Pleckstrin (PLEK) in Sus scrofa [A0A5G2QT56]

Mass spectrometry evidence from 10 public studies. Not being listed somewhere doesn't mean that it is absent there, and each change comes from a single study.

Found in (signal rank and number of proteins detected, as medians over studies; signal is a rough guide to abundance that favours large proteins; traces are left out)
- blood plasma [#220 of 1000 (1 study)]
- lung [#630 of 4600 (1 study)]
- peripheral blood mononuclear cells [#730 of 2800 (1 study)]
- lung lower lobe [#1000 of 3200 (1 study)]
- lung upper lobe [#1100 of 2900 (1 study)]
- lung [#1700 of 6100 (1 study)]
- airway leukocytes [#1400 of 2400 (1 study)]
- liver [#3100 of 5600 (1 study)]
- right atrium [#3500 of 5200 (1 study)]

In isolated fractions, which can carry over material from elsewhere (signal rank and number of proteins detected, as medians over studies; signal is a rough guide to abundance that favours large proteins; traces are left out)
- blood serum, depleted of abundant proteins [#120 of 390 (1 study)]

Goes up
- 360 days vs 60 days of age [backfat of Ningxiang barrow pigs]: 1.4× (n=3)